Plasmodium falciparum ribose-phosphate diphosphokinase (PF3D7_1325100)

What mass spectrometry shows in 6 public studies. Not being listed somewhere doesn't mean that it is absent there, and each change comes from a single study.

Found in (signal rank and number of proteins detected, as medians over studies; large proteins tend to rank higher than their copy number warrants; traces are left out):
  gametocytes; no. 110 of 4300 (1 study)
  cultured cells (Plasmodium falciparum with Homo sapiens); no. 89 of 2500 (1 study)
  cultured cells; no. 120 of 3500 (3 studies, 100 to 170)
  asexual blood stage (Plasmodium falciparum with Homo sapiens); no. 390 of 5900 (1 study)
  stage V gametocytes; no. 610 of 2300 (1 study)